Otof – Otoferlin in Mus musculus

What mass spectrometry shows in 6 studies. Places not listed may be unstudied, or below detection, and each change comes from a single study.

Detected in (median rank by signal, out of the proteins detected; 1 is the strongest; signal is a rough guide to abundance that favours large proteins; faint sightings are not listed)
* cortical GFP-negative cells — no. 2900 of 4700 (1 study)
* striatum — no. 4800 of 8300 (2 studies, 3500 to 6100)
* brain — no. 6500 of 9700 (2 studies)

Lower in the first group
* medium from Atg7 knockout adipocytes vs medium from wild type adipocytes, both on high-fat diet — medium conditioned for 24 h by gonadal white adipose tissue adipocytes from high-fat-diet-fed mice — 1.6x (n=4)